**MED29, Mediator of RNA polymerase II transcription subunit 29 in Homo sapiens**

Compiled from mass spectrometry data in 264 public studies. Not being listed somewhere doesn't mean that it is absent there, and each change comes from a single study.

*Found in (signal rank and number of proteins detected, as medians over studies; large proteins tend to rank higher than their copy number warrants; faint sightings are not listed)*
* PANC-1 and stellate cell co-culture: no. 360 of 2200 (1 study)
* Panc-1 cells: no. 900 of 5600 (8 studies, middle half 690 to 1200)
* mammary xenograft tumor (Homo sapiens with Mus musculus): no. 2200 of 8100 (1 study)
* pancreatic cancer cells: no. 2000 of 6300 (1 study)
* Flp-In 293 cells: no. 2200 of 7700 (1 study)
* OVCAR-3 cells: no. 2300 of 7300 (3 studies, 1100 to 2600)
* T-ALL cells: no. 2400 of 7500 (1 study)
* Kasumi-1 cells: no. 1900 of 4500 (1 study)
* neurons: no. 2200 of 5800 (1 study)
* double-positive cells: no. 2400 of 5800 (1 study)
* HMEC-1 cells: no. 1800 of 3300 (1 study)
* LP-1 cells: no. 2900 of 8100 (1 study)
* MIA PaCa-2 cells: no. 2500 of 6100 (3 studies, 1500 to 3700)
* 1BR3-hTERT cells: no. 2800 of 7400 (1 study)
* fibroblasts (Homo sapiens with Human betaherpesvirus 5): no. 2800 of 6900 (1 study)
* OCI-Ly1 cells: no. 3000 of 7900 (1 study)
* K029A cells: no. 2700 of 6300 (1 study)
* QBI-293 cells: no. 2900 of 7000 (1 study)
* lymphoma cell lines: no. 3300 of 9100 (1 study)
* BT-474 cells: no. 3200 of 8000 (2 studies, 2500 to 4000)
* MM.1S cells: no. 3000 of 7000 (3 studies, 2700 to 4900)
* OPM-2 cells: no. 3300 of 8100 (1 study)
* soleus muscle: no. 2800 of 5800 (1 study)
* U1 cells (Homo sapiens with Human immunodeficiency virus 1): no. 3000 of 6400 (1 study)
* cancer cell lines: no. 3100 of 6900 (2 studies, 2900 to 3400)
* A549-ACE2 cells (Homo sapiens with Severe acute respiratory syndrome-related coronavirus): no. 2800 of 5700 (1 study)
* embryonic stem cells: no. 3600 of 9000 (3 studies, 3300 to 4800)
* IMR-90 cells: no. 3300 of 7500 (1 study)
* OCI-AML3 cells: no. 2800 of 5200 (2 studies, 1500 to 4100)
* SNU-C5 cells (Homo sapiens with Escherichia coli): no. 3700 of 9100 (1 study)
* A549 cells (Homo sapiens with Severe acute respiratory syndrome coronavirus 2): no. 3000 of 6000 (2 studies, 2800 to 3200)
* germinal vesicle oocytes: no. 3000 of 6000 (1 study)
* SNU-C5 cells: no. 3500 of 8000 (1 study)
* NIH:OVCAR-3 cells: no. 2800 of 4900 (1 study)
* HT-1080 cells: no. 3700 of 8900 (1 study)
* SW480 cells: no. 3500 of 7900 (5 studies, 2800 to 4400)
* cultured cancer cells: no. 3600 of 8300 (1 study)
* hTERT RPE-1 cells: no. 3500 of 7800 (2 studies, 2300 to 4600)
* iPSC-derived cardiomyocytes: no. 3700 of 8800 (2 studies, 2400 to 5000)
* NT2-D1 cells: no. 2800 of 4800 (1 study)
* MD55A3 cells: no. 3500 of 7700 (1 study)
* HEK293 Flp-In cells: no. 3700 of 8400 (1 study)
* fibroblasts (Homo sapiens with Murine respirovirus): no. 3500 of 7300 (1 study)
* MOLT-4 cells: no. 2900 of 5000 (1 study)
* low-grade serous ovarian carcinoma cell lines: no. 3000 of 5500 (1 study)
* 2-cell embryo: no. 3200 of 6100 (1 study)
* HEK293T cells: no. 3400 of 7000 (14 studies, middle half 3000 to 3800)
* NLF cells: no. 2500 of 3600 (1 study)
* BeWo b30 cells: no. 2600 of 4000 (1 study)
* NBL-S cells: no. 2600 of 3900 (1 study)
* SKOV3-IP1 cells: no. 3300 of 6300 (1 study)
* HEK293 cells: no. 3500 of 7000 (21 studies, middle half 3000 to 4700)
* K562 cells: no. 3400 of 6500 (4 studies, 1500 to 5400)
* U937 cells: no. 3500 of 6800 (2 studies, 3000 to 3900)
* cancer-associated fibroblasts: no. 3400 of 6400 (1 study)
* MOLM-13 cells: no. 3400 of 6600 (2 studies, 1800 to 5100)
* A549-ACE2 cells: no. 3100 of 5400 (2 studies, 2800 to 3400)
* OV81.2 cells: no. 3600 of 7200 (1 study)
* DAOY cells: no. 3600 of 7000 (1 study)
* fibroblasts: no. 3600 of 7300 (3 studies, 3500 to 5100)
* A2780 cells: no. 3700 of 7300 (1 study)
* Jurkat cells: no. 3700 of 7500 (7 studies, 2500 to 4400)
* EBC-1 cells: no. 3000 of 5000 (2 studies, 1800 to 4300)
* DLD-1 cells: no. 4100 of 8900 (3 studies, 1700 to 5000)
* pancreatic tumor: no. 3900 of 8200 (2 studies, 3300 to 4600)
* SK-N-BE(2)-C cells: no. 3000 of 4700 (1 study)
* HUVEC-CS cells: no. 3400 of 5900 (1 study)
* A549-ACE2 cells (Homo sapiens with Severe acute respiratory syndrome coronavirus 2): no. 3200 of 5400 (2 studies, 3000 to 3500)
* A375 cells: no. 3600 of 6800 (5 studies, 2100 to 4800)
* neural progenitor cells: no. 3800 of 7300 (3 studies, 2600 to 4600)
* HAP1 cells: no. 3900 of 7600 (3 studies, 3000 to 4900)
* HFFF-TERT fibroblasts (Homo sapiens with Human betaherpesvirus 5): no. 3700 of 7000 (2 studies, 3600 to 3900)
* CD34+ hematopoietic stem/progenitor cells: no. 3700 of 7000 (1 study)
* glioblastoma cells: no. 3800 of 7200 (1 study)
* HaCaT cells (Homo sapiens with Human alphaherpesvirus 1): no. 3400 of 5800 (1 study)
* 1321N1 cells: no. 4700 of 11000 (1 study)
* MCF-7 cells: no. 4000 of 7900 (6 studies, 3000 to 5000)
* iPSC-derived neuronal cells: no. 4000 of 7600 (1 study)
* SK-N-BE(2) cells: no. 3800 of 6800 (2 studies, 3500 to 4000)
* SH-SY5Y cells: no. 3900 of 7300 (8 studies, middle half 3700 to 4300)
* A549 cells: no. 4100 of 7700 (10 studies, middle half 3200 to 5000)
* aortic endothelial cells: no. 4300 of 8600 (1 study)
* HT-29 cells: no. 4500 of 9100 (3 studies, 3800 to 5200)
* U2OS cells: no. 4300 of 8300 (4 studies, 2900 to 5900)
* VL-17A cells: no. 3700 of 6100 (1 study)
* MelJuSo cells: no. 3900 of 6700 (1 study)
* SK-MEL-239 cells: no. 3300 of 4700 (1 study)
* HMC3 cells: no. 4300 of 8100 (2 studies, 4200 to 4400)
* THP-1 cells: no. 3600 of 5600 (4 studies, 2000 to 4200)
* HL-60 cells: no. 3500 of 5400 (3 studies, 1700 to 3700)
* AMO-1 cells: no. 3500 of 5300 (1 study)
* embryoid bodies: no. 4200 of 7200 (1 study)
* EA.hy926 cells: no. 4300 of 7900 (2 studies, 4300 to 4400)
* A549 cells (Homo sapiens with Influenza A virus): no. 4600 of 8800 (2 studies, 3700 to 5500)
* KG-1a cells: no. 3800 of 6000 (1 study)
* HEK293T cells (Homo sapiens with Severe acute respiratory syndrome coronavirus 2): no. 3600 of 5200 (1 study)
* HCT116 cells: no. 4200 of 7400 (11 studies, middle half 3900 to 4600)
* HFFF-TERT fibroblasts: no. 4100 of 7000 (1 study)
* induced pluripotent stem cells: no. 4400 of 7800 (8 studies, middle half 3700 to 4900)
* gastric cancer cell lines: no. 4300 of 7500 (1 study)
* N/TERT-1 keratinocytes: no. 4200 of 6900 (1 study)
* cardiac endothelial cells: no. 4600 of 8400 (1 study)
* RC-K8 cells: no. 4400 of 7800 (1 study)
* JJN-3 cells: no. 4600 of 8400 (1 study)
* brain endothelial cells: no. 4600 of 8500 (1 study)
* kidney endothelial cells: no. 4600 of 8500 (1 study)
* melanoma cells: no. 4400 of 7400 (1 study)
* TEX cells: no. 4200 of 6800 (1 study)
* lung endothelial cells: no. 4700 of 8500 (1 study)
* HUVEC: no. 4800 of 8900 (2 studies, 4500 to 5200)
* A549 cells (Homo sapiens with Influenza B virus): no. 3700 of 5300 (1 study)
* prostate cancer cells: no. 5000 of 9600 (1 study)
* MV4-11 cells: no. 4600 of 8100 (2 studies, 4400 to 4900)
* Huh7 cells: no. 4800 of 8500 (2 studies, 4700 to 4800)
* ovarian clear cell carcinoma cells: no. 4000 of 6100 (1 study)
* iPSC-derived neural cells: no. 4700 of 8300 (1 study)
* Mono-Mac-6 cells: no. 4000 of 6000 (1 study)
* cerebral organoids: no. 4600 of 7800 (1 study)
* HFFF-TERT fibroblasts (Homo sapiens with human cytomegalovirus): no. 4500 of 7300 (1 study)
* HFFF-TERT fibroblasts (Homo sapiens with Vaccinia virus): no. 4400 of 7200 (1 study)
* A549-hACE2 cells (Homo sapiens with Severe acute respiratory syndrome coronavirus 2): no. 4300 of 6700 (1 study)
* induced neurons: no. 4700 of 8100 (2 studies, 3300 to 6200)
* iPSC-derived myoblasts: no. 4000 of 5700 (1 study)
* mesenchymal stem cells: no. 4600 of 7500 (1 study)
* D283 Med cells: no. 5200 of 9600 (1 study)
* MM6 cells: no. 4100 of 5900 (1 study)
* RS4;11 cells: no. 4000 of 5800 (1 study)
* blood outgrowth endothelial cells: no. 4900 of 8300 (1 study)
* A549-hACE2 cells: no. 4400 of 6700 (1 study)
* THP-1 macrophages: no. 4500 of 7100 (1 study)
* SUM159PT cells: no. 4400 of 6800 (2 studies, 4400 to 4500)
* BT-549 cells: no. 4700 of 7500 (1 study)
* T-REx-293 cells: no. 4500 of 7100 (2 studies, 3400 to 5700)
* endothelial colony forming cells: no. 4900 of 8300 (1 study)
* BJ-5ta cells: no. 4400 of 6400 (1 study)
* cervical squamous cell carcinoma cells: no. 4300 of 6300 (1 study)
* fibroblasts (Homo sapiens with human cytomegalovirus): no. 4400 of 6600 (1 study)
* cardiac organoids: no. 4400 of 6600 (1 study)
* SW620 cells: no. 4900 of 7900 (1 study)
* THP-1 macrophages (Homo sapiens with Vaccinia virus): no. 4600 of 7200 (1 study)
* MDA-MB-468 cells: no. 5000 of 8200 (2 studies, 3800 to 6100)
* SK-MEL-28 cells: no. 5700 of 11000 (1 study)
* NCI-H929 cells: no. 5100 of 8500 (1 study)
* ovarian tumor: no. 5200 of 8900 (1 study)
* MDA-MB-231 cells: no. 5300 of 9300 (3 studies, 3900 to 5700)
* PC-3 cells: no. 5000 of 8300 (2 studies, 4000 to 6100)
* MEG-01 cells: no. 4800 of 7400 (1 study)
* LS1034 cells: no. 4900 of 7900 (1 study)
* renal proximal tubular epithelial cells: no. 4800 of 7500 (1 study)
* liver endothelial cells: no. 5100 of 8400 (1 study)
* MCF7 and T47D cells: no. 4800 of 7400 (1 study)
* SW1990 cells: no. 4700 of 7000 (1 study)
* RKO cells: no. 4800 of 7400 (1 study)
* cultured breast cell line: no. 4700 of 6900 (1 study)
* renal proximal tubular epithelial cells (Homo sapiens with BK polyomavirus): no. 4900 of 7500 (1 study)
* Merkel cell carcinoma xenograft tumor (Homo sapiens with Mus musculus): no. 5900 of 11000 (1 study)
* foreskin fibroblasts: no. 4800 of 7200 (1 study)
* iPSC-derived macrophages: no. 5500 of 9100 (1 study)
* urothelial cells: no. 5000 of 7500 (1 study)
* NALM-6 cells: no. 5200 of 8100 (1 study)
* OV231 cells: no. 4900 of 7200 (1 study)
* A-498 cells: no. 5000 of 7400 (1 study)
* urothelial cells (Homo sapiens with BK polyomavirus): no. 5000 of 7500 (1 study)
* Calu-3 cells (Homo sapiens with Severe acute respiratory syndrome coronavirus 2): no. 5000 of 7400 (1 study)
* LM2 cells: no. 5000 of 7100 (1 study)
* Ewing sarcoma cells: no. 5100 of 7300 (1 study)
* leukemic stem/progenitor cells: no. 5300 of 7800 (1 study)
* HepG2 cells: no. 5300 of 7800 (5 studies, 3600 to 5900)
* colon organoids: no. 5200 of 7500 (1 study)
* lentoid bodies: no. 5600 of 8700 (1 study)
* iPSC-derived dopaminergic neurons: no. 5700 of 8800 (1 study)
* HaCaT cells: no. 5600 of 8400 (3 studies, 3300 to 6600)
* MCF10A cells: no. 5600 of 8400 (2 studies, 4800 to 6400)
* mobilized peripheral blood CD34+ cells: no. 5600 of 8300 (1 study)
* colorectal tumor: no. 6700 of 10000 (1 study)
* LS180 cells: no. 7000 of 11000 (1 study)

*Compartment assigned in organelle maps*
* nucleus: U2OS cells, NCI-H2009 cells, NCI-H727 cells, Flp-In 293 cells, CFBE41o- cells

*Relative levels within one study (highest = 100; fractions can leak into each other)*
* HCC1599 cells 100, HCC1937 cells 93, MDA-MB-453 cells 57, SUM185PE cells 54, down to HCC2157 cells 44
* PANC-1 cells 100, MIA PaCa-2 cells 41, Panc 10.05 cells 15, SW1990 cells 10, down to HPAC cells 6
* PANC-1 cells 100, PANC-1 and stellate cell co-culture 80
* PANC-1 cells 100, PANC-1 and stellate cell co-culture 85

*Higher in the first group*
* 24 h after induction vs uninduced, both DMSO vehicle — chromatin fraction of human BLaER1 cells — 1.7x (n=3)
* day 4 vs day 0 of neuronal differentiation — H9 human embryonic stem cells differentiating into induced neurons by NGN2 induction — 1.3x (n=2)
* day 6 vs day 0 of neuronal differentiation — H9 human embryonic stem cells differentiating into induced neurons by NGN2 induction — 1.5x (n=2)
* day 10 vs day 0 of neuronal differentiation — H9 human embryonic stem cells differentiating into induced neurons by NGN2 induction — 1.3x (n=2)
* day 12 vs day 0 of neuronal differentiation — H9 human embryonic stem cells differentiating into induced neurons by NGN2 induction — 1.4x (n=2)
* iPSC 201B7 vs parental dermal fibroblasts — human induced pluripotent stem cells 201B7 vs human dermal fibroblasts HDF1388 in culture — 1.7x (n=3)
* chronic BRAF-inhibitor resistant vs parental, both DMSO-treated — human K029A melanoma cells — 1.6x (n=3)
* temozolomide for 6 days vs untreated — human U251 glioblastoma cells under continuous temozolomide treatment — quantified only in Day 6 (n=5)

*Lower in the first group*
* BRAF-inhibitor-resistant A375R vs parental A375, both DMSO-treated — BRAF-inhibitor-resistant human A375R melanoma cells selected with PLX4032 vs human A375 melanoma cells — 3.1x (n=4)
* PR8 wild-type influenza A virus infection vs mock — human A549 cells — 2x (n=6)
* YRDC knockdown vs control knockdown, both in high threonine medium — human GSC456 glioblastoma stem cells — 1.3x (n=4)
* indisulam (24 h) vs DMSO — human HCT116 cells — 1.6x (n=6)
* MRPS27 knockout vs wild type — human HEK293 cells — 1.6x (n=4)
* 14 days on 2D polystyrene vs day 0 — CD34-positive hematopoietic stem cells from mobilized peripheral blood of healthy donors, expanded in vitro — 3.2x (n=4)
* 14 days on 3D PDMS scaffolds vs day 0 — CD34-positive hematopoietic stem cells from mobilized peripheral blood of healthy donors, expanded in vitro — 2.4x (n=4)
* MVA infection with cytosine arabinoside (18 h) vs mock-infected — human HFFF-TERT telomerase-immortalised foreskin fibroblasts — 1.6x (n=2)
* Torin2 (24 h) vs DMSO — human HMC3 microglial cells — 1.8x (n=3)
* serum starvation (0.01% FBS, 1 day) vs complete medium — proliferative early-passage human IMR90 lung fibroblasts — 2x (n=3)
* Ngn2-induced neurons (18 days) vs hiPSCs — human hiPSC-derived Ngn2-induced neurons vs human hiPSCs — 3.4x (n=2)
* 9 days of differentiation vs undifferentiated iPSCs — human iPSC-derived NGN2-induced glial-free excitatory neurons (igNeurons) differentiated from iPSCs — 1.7x (n=3)
* day 40 neurons vs undifferentiated iPSCs — human iPSC-derived NGN2-induced glial-free excitatory neurons (igNeurons) differentiated from iPSCs — 3x (n=3)
* day 7 of neuronal induction vs undifferentiated iPSCs — human iPSC-derived cells carrying doxycycline-inducible NGN2, cultured feeder-free — 1.7x (n=3)
* day 14 of neuronal induction vs undifferentiated iPSCs — human iPSC-derived cells carrying doxycycline-inducible NGN2, cultured feeder-free — 2x (n=3)
* day 13 of differentiation vs day 0 iPSCs — human Ff-I01 iPSCs differentiated into hepatocyte-like cells in 2D culture — 1.6x (n=3)
* day 17 of differentiation vs day 0 iPSCs — human Ff-I01 iPSCs differentiated into hepatocyte-like cells in 2D culture — 2.6x (n=2)
* day 21 of differentiation vs day 0 iPSCs — human Ff-I01 iPSCs differentiated into hepatocyte-like cells in 2D culture — 2.6x (n=3)
* differentiation day 4 (96 h) vs proliferating myoblasts (day -1) — immortalized human KM155C25 skeletal muscle satellite cells — 1.3x (n=3)
* compound T (48 h) vs DMSO — human LNCaP cells — 1.7x (n=3)
* co-culture with neural progenitor cells vs spheroids alone — human MCF-7 breast cancer cells FACS-sorted from 3D spheroids — 1.7x (n=4)
* palbociclib (7 days) vs DMSO, in serum-containing medium — human MDA-MB-231 breast cancer cells — 1.6x (n=2)
* palbociclib (7 days) vs DMSO, serum-free medium for the last 24 h — human MDA-MB-231 breast cancer cells — 1.4x (n=3)
* 100 nM IMP1088 for 18 h vs DMSO — membrane proteins enriched by Triton X-114 phase separation from human P493-6 cells — 2.1x (n=4)
* PRLX-93936 (500 nM, 10 h) vs DMSO — human PANC-1 pancreatic cancer cells — 1.6x (n=3)
* day 59 duct-like organoids vs day 13 pancreatic progenitors — pancreatic cells differentiated in vitro from human embryonic stem cell line HUES8 — 1.3x (n=3)
* compound T (48 h) vs DMSO — human PC3 cells — 1.7x (n=3)
* day 8 vs day 0 of neuronal induction, 2D culture — human ReNcell neural stem cells differentiated into neurons — 1.3x (n=2)
* day 18 vs day 0 of neuronal induction, 2D culture — human ReNcell neural stem cells differentiated into neurons — 1.6x (n=2)
* SW620 vs SW480 cells — human SW620 colorectal adenocarcinoma cells vs human SW480 colorectal adenocarcinoma cells — 1.4x (n=3)
* Semliki Forest virus infection vs mock — human THP-1 cells — 2x (n=4)

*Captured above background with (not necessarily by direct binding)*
* GFP-RPB1 pull-down vs blocked beads, UV-irradiated wild-type cells — GFP-Trap pull-downs from human cells expressing GFP-RPB1 — quantified only in WT UV (n=4)
* MIA40-Strep pull-down vs mock control pull-down — Strep pull-downs from human HEK Flp-In T-REx cells expressing MIA40-Strep vs Strep pull-downs from human HEK Flp-In T-REx cells expressing no bait (mock) — quantified only in MIA40-Strep (n=8)
* TRMT112-BirA* pull-down vs BirA* alone — BioID streptavidin pull-downs from human HEK293T cells — quantified only in TRMT112 WT (n=5)
* TRMT112-BirA* pull-down vs eGFP-BirA* — BioID streptavidin pull-downs from human HEK293T cells — quantified only in TRMT112 WT (n=5)
* MCP-VP16x2-BEL1 pull-down vs unfused MCP pull-down — anti-FLAG pull-downs from human HEK293T cells expressing dCas9 and a CXCR4-targeting gRNA — quantified only in VP16x2-BEL1 (n=4)
* Flag-UBL3 pull-down vs Flag empty vector — anti-FLAG pull-downs from human MDA-MB-231 cells — quantified only in Flag-UBL3 (n=3)
* Flag-UBL3 pull-down vs Flag-UBL3 C113/114A mutant pull-down — anti-FLAG pull-downs from human MDA-MB-231 cells — quantified only in Flag-UBL3 (n=3)
* CXXC1 pull-down vs IgG control — anti-IgG, anti-CXXC1 and anti-SETD1 immunoprecipitations from human multiple myeloma cells — quantified only in CXXC1 IP (n=4)
* HA-RPB3 pull-down vs untagged control pull-down — anti-HA pull-downs of the chromatin fraction from human U2OS SPT6-AID cells — quantified only in HA-RPB3 control (n=3)

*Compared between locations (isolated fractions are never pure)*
* nucleus vs cytosol, resting cells — Homo sapiens CD4+ T cells — 2.5x higher (n=3)
* foreskin fibroblasts vs H9 embryonic stem cells — Homo sapiens — 1.4x higher (n=3)
* KURAMOCHI vs NIHOVCAR3 cells — Homo sapiens — 2.6x lower (n=6)
* nucleus vs cytosol — human neural stem cells — 1.7x lower (n=4)